# LAP3, Cytosol aminopeptidase in Felis catus [A0A5F5XSP5]

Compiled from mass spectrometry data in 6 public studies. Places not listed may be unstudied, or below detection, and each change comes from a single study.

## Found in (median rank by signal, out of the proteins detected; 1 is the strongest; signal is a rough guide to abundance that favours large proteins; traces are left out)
renal cortex — rank 47 of 2600 (1 study)
renal medulla — rank 85 of 2400 (1 study)
brain — rank 290 of 1300 (1 study)
heart — rank 270 of 530 (1 study)
oocytes — rank 940 of 3200 (1 study)
blood serum — rank 990 of 1600 (1 study)
connective tissue — rank 1100 of 1800 (1 study)